## Mus musculus Fbxo30 – F-box only protein 30 [Q8BJL1]

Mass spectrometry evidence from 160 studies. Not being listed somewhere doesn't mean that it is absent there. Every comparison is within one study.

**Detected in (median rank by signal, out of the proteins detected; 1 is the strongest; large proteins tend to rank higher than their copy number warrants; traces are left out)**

- spinal cord stem cell cultures  rank 790 of 7700 (1 study)
- MPC3 cells  rank 720 of 2500 (1 study)
- reticulocytes  rank 650 of 2000 (1 study)
- aortic root  rank 930 of 2400 (1 study)
- Neuro-2a cells  rank 1800 of 7200 (2 studies, 770 to 2900)
- primary myoblasts  rank 1700 of 6000 (1 study)
- MII oocytes  rank 1600 of 5200 (2 studies, 1600 to 1700)
- somites  rank 2000 of 7500 (1 study)
- anterior presomitic mesoderm  rank 2100 of 7500 (1 study)
- head  rank 1900 of 5800 (1 study)
- full-grown oocytes  rank 1400 of 3200 (2 studies, 1300 to 1500)
- retinal progenitor cells  rank 1800 of 4700 (1 study)
- embryo  rank 1900 of 5400 (2 studies, 1800 to 2000)
- late 1-cell embryo  rank 1900 of 5200 (2 studies, 1700 to 2100)
- oocytes  rank 1600 of 3700 (3 studies, 1400 to 2400)
- MIN6 cells  rank 2500 of 8300 (1 study)
- posterior presomitic mesoderm  rank 2400 of 7400 (1 study)
- muscle satellite cells  rank 1400 of 2700 (1 study)
- thoracic aorta  rank 2500 of 7900 (1 study)
- neocortex  rank 2200 of 5100 (1 study)
- gastruloids  rank 2200 of 5000 (1 study)
- late 2-cell embryo  rank 2300 of 5200 (2 studies, 2000 to 2500)
- NIH-3T3 cells  rank 2600 of 6800 (3 studies, 1800 to 3400)
- femur  rank 2500 of 6200 (1 study)
- embryo head  rank 2800 of 7400 (1 study)
- forearm bone  rank 2600 of 6400 (1 study)
- calvaria  rank 2300 of 4600 (1 study)
- mini-oocytes  rank 2600 of 6000 (1 study)
- embryonic stem cells  rank 2400 of 5200 (21 studies, middle half 2000 to 2900)
- spleen  rank 2900 of 7500 (3 studies, 2400 to 4600)
- pluripotent stem cells  rank 2900 of 7000 (1 study)
- C2C12 cells  rank 2700 of 6100 (2 studies, 2600 to 2700)
- 1-cell embryo  rank 1700 of 2500 (1 study)
- blood myeloid cells  rank 2700 of 6000 (1 study)
- CGR8 cells  rank 2700 of 6000 (1 study)
- embryonic fibroblasts  rank 2900 of 6800 (14 studies, middle half 2600 to 3600)
- pelvis  rank 2800 of 6100 (1 study)
- mIMCD3 cells  rank 2700 of 5400 (1 study)
- spermatogonia  rank 2900 of 5900 (2 studies, 2800 to 2900)
- NSC-34 cells  rank 3000 of 6300 (1 study)
- diaphragm  rank 2900 of 6100 (1 study)
- muscle stem cells  rank 3100 of 6900 (1 study)
- B16-F10 cells  rank 3300 of 7400 (1 study)
- cortical neurons  rank 3000 of 6200 (2 studies, 1200 to 4800)
- round spermatids  rank 3000 of 6100 (2 studies, 2800 to 3200)
- skeletal muscle  rank 3400 of 7500 (2 studies, 3000 to 3900)
- spermatocytes  rank 3400 of 7000 (1 study)
- B16 cells  rank 3000 of 5600 (1 study)
- cardiac outflow tract  rank 3200 of 6200 (1 study)
- pancreatic cancer cells  rank 3400 of 7100 (1 study)
- fibroblasts  rank 3600 of 7900 (1 study)
- mast cells  rank 3400 of 6600 (1 study)
- bone marrow  rank 3700 of 7600 (2 studies, 3000 to 4400)
- AML12 cells  rank 3100 of 5600 (2 studies, 1600 to 4700)
- retina  rank 3600 of 7300 (1 study)
- E0771 cells  rank 3300 of 6000 (1 study)
- cortical neurons (Mus musculus with West Nile virus)  rank 3000 of 4800 (1 study)
- neuroblastoma tumor  rank 3900 of 8200 (2 studies, 3700 to 4100)
- cancer-associated fibroblasts  rank 3300 of 5500 (1 study)
- MH22a cells  rank 3500 of 6300 (1 study)
- hepatocytes  rank 3800 of 7100 (2 studies, 3400 to 4100)
- cortical astrocytes  rank 3700 of 6500 (1 study)
- heart  rank 3500 of 5500 (3 studies, 3100 to 3800)
- Hepa 1-6 cells  rank 4200 of 7800 (1 study)
- embryonic cerebral cortex  rank 3800 of 6200 (2 studies, 2900 to 4700)
- pericytes  rank 3400 of 5000 (1 study)
- bone marrow-derived macrophages  rank 4300 of 7800 (3 studies, 2700 to 4700)
- lung  rank 4400 of 7900 (5 studies, 1200 to 6500)
- glomeruli  rank 4900 of 9700 (1 study)
- ML-1 cells  rank 4100 of 7000 (1 study)
- spinal cord neural stem cells  rank 3600 of 5400 (1 study)
- testis  rank 4400 of 7800 (4 studies, 3400 to 5000)
- lung adenocarcinoma cells  rank 3700 of 5500 (1 study)
- Th2 cells  rank 4300 of 7200 (1 study)
- stomach  rank 4600 of 8000 (2 studies, 4200 to 5000)
- lung tumor  rank 3800 of 5500 (1 study)
- cerebellum  rank 3800 of 5500 (1 study)
- blood progenitor cells  rank 4700 of 8300 (1 study)
- tenocytes  rank 4100 of 6200 (1 study)
- liver  rank 4400 of 6800 (14 studies, middle half 2400 to 4600)
- brain  rank 4700 of 7800 (3 studies, 4000 to 6200)
- N9 microglia  rank 4400 of 6300 (1 study)
- CD8+ T cells  rank 4700 of 7300 (2 studies, 4600 to 4800)
- colon  rank 5300 of 9400 (2 studies, 4800 to 5900)
- kidney  rank 5400 of 9400 (2 studies, 5300 to 5400)
- kidney glomerulus  rank 5200 of 8800 (1 study)
- cytotoxic T cells  rank 4600 of 6800 (2 studies)
- lung fibroblasts  rank 4800 of 7100 (1 study)
- primary neurons  rank 5500 of 9200 (1 study)
- ovary  rank 5200 of 7900 (1 study)
- pancreas  rank 5300 of 7900 (1 study)
- brown adipose tissue  rank 5400 of 7900 (1 study)
- hepatoma cells  rank 5700 of 8600 (1 study)
- BV-2 cells  rank 5600 of 8100 (1 study)
- subcutaneous adipose tissue  rank 5800 of 8700 (1 study)
- visceral adipose tissue  rank 5900 of 8700 (1 study)

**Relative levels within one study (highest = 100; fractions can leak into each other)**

- MII oocytes 100, late 1-cell embryo 94, late 2-cell embryo 72, 4-cell embryo 58, down to blastocyst 31
- liver 100, kidney 74, brain 52
- fractions of neural stem cells: cytosol 100, whole 65, nucleus 43

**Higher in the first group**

- FOXK1 overexpression vs empty vector, both activated with CD3/CD28 for 24 h — primary CD4+ T cells from mice transduced with a Foxk1 vector vs primary CD4+ T cells from mice transduced with an empty vector — 1.6-fold (n=4)
- CD3/CD28 activation for 24 h vs non-stimulated, empty vector — primary CD4+ T cells from mice transduced with an empty vector — 1.5-fold (n=4)
- CD3/CD28 activation for 48 h vs non-stimulated, empty vector — primary CD4+ T cells from mice transduced with an empty vector — 2.1-fold (n=4)
- LPS (24 h) vs untreated, in MARCKS knockout cells — immortalized mouse macrophages with CRISPR MARCKS knockout — quantified only in KO LPS 24 h (n=3)
- ethanol vs untreated, in Bbs4 knockout cells — mouse kidney medullary (KM) cells — quantified only in Bbs4 KO EtOH (n=3)
- Neisseria OMVs (50 µg/mL, 24 h) vs PBS — mouse macrophages in culture — 1.7-fold (n=3)
- postnatal day 5 vs day 2 — oocytes isolated from mouse ovaries — 2.4-fold (n=6)
- cerulein-induced acute pancreatitis vs sham — pancreas of mice — 1.8-fold (n=6)
- Psmb7 knockout vs ROSA control knockout, both stimulated with LPS — RAW264.7-Dox-Cas9 mouse macrophage cells with Cas9 induced by doxycycline — 1.7-fold (n=3)

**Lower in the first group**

- DSS colitis day 80 vs healthy — decellularized extracellular matrix of colon from mice — 2.2-fold (n=5)
- Slc6a6 (TauT) knockout vs wild type — Lin-negative leukemia stem cells sorted from spleens of leukemic mice — 2.7-fold (n=5)
- IgE, IL-4 and IL-33 vs untreated — cultured primary mouse mast cells — 1.7-fold (n=4)
- 4F mini-oocytes (day 21) vs in vivo fully grown oocytes — oocyte-like cells (mini-oocytes) induced in culture from mouse embryonic stem cells vs fully grown oocytes collected from ovaries of mice — 3.4-fold (n=3)
- 8F mini-oocytes (day 21) vs in vivo fully grown oocytes — oocyte-like cells (mini-oocytes) induced in culture from mouse embryonic stem cells vs fully grown oocytes collected from ovaries of mice — 2.8-fold (n=3)
- 4 weeks vs 1 week of age — spleen of C57BL/6J mice — 1.6-fold (n=10)

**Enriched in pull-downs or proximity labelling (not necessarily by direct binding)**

- astrocyte TurboID pull-down vs tdTomato control pull-down, both LPS-injected — streptavidin pull-downs of biotinylated proteins from cortex of adult mice with astrocyte-specific AAV expression — quantified only in TurboID LPS (n=3)
- Myc-BirA*-TRIM67 deltaRING pull-down vs Myc-BirA* alone — streptavidin pull-downs of biotinylated proteins from cultured mouse embryonic cortical neurons — 2.6-fold (n=2)
- anti-TBL1XR1 pull-down vs anti-FLAG control pull-down — anti-TBL1XR1 pull-downs from mouse MIN6 insulinoma cells vs anti-FLAG control pull-downs from mouse MIN6 insulinoma cells — 2.4-fold (n=4)
- STAT1-BirA* vs BirA*-NLS control, untreated — streptavidin BioID pull-downs from doxycycline-induced BirA* fusion-expressing mouse RAW 264.7 macrophages — 9.7-fold (n=3)

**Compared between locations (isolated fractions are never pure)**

- kidney vs brain — Mus musculus — 1.4-fold higher (n=2)
- liver vs brain — Mus musculus — 1.9-fold higher (n=2)
- nucleus vs cytosol — mouse neural stem cells — 2.4-fold lower (n=4)

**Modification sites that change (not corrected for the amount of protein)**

- S214 phosphorylation (Q8BJL1): human ULK1 re-expression vs vector control, both starved in HBSS — ULK1/ULK2 double knockout mouse embryonic fibroblasts — 3.8-fold higher (n=5)
- S383 phosphorylation (Q8BJL1): insulin stimulation vs no insulin, both untreated — 3T3-L1 adipocytes differentiated in culture from fibroblasts — quantified only in control insulin (n=4)
- S383 phosphorylation (Q8BJL1): insulin (100 nM, 10 min) vs no insulin, in dexamethasone-treated cells — mouse 3T3-L1 adipocytes differentiated in culture — quantified only in dex insulin (n=4)
- S383 phosphorylation (Q8BJL1): JAK2 V617F vs wild-type JAK2, both untreated — mouse Ba/F3 pro-B cells expressing JAK2 — 2.5-fold higher (n=4)
- S383 phosphorylation (Q8BJL1): EPO vs untreated, wild-type JAK2 — mouse Ba/F3 pro-B cells expressing JAK2 — 3.1-fold higher (n=4)
- S383 phosphorylation (Q8BJL1): quizartinib (24 h) vs untreated — mouse Ba/F3 cells expressing FLT3-ITD with the insertion in the tyrosine kinase domain — 3.5-fold lower (n=4)
- S383 phosphorylation (Q8BJL1): HBSS starvation (1 h) vs fed DMEM, in ULK1-re-expressing cells — ULK1/ULK2 double knockout mouse embryonic fibroblasts — 2.3-fold lower (n=5)
- S383 phosphorylation (Q8BJL1): 5 min of epiblast-like cell induction vs untreated — mouse embryonic stem cells (E14TG2a) differentiated towards epiblast-like cells — 3.8-fold higher (n=4)
- S383 phosphorylation (Q8BJL1): 4OHT induction of cRAF-ErT2 (2 h) vs non-induced, both with DMSO — Erk1-knockout, Erk2-null mouse embryonic stem cells expressing analogue-sensitive Erk2 Q103A and inducible cRAF-ErT2 — 4.1-fold higher (n=3)
- S383 phosphorylation (Q8BJL1): 1-NM-PP1 vs DMSO pretreatment, both with 4OHT induction — Erk1-knockout, Erk2-null mouse embryonic stem cells expressing analogue-sensitive Erk2 Q103A and inducible cRAF-ErT2 — 2-fold lower (n=3)
- S383 phosphorylation (Q8BJL1): Fgfr2 lacking exon 18 vs full-length Fgfr2 — mouse NMuMG mammary epithelial cells stably expressing the indicated construct — quantified only in Fgfr2-dE18 (n=4)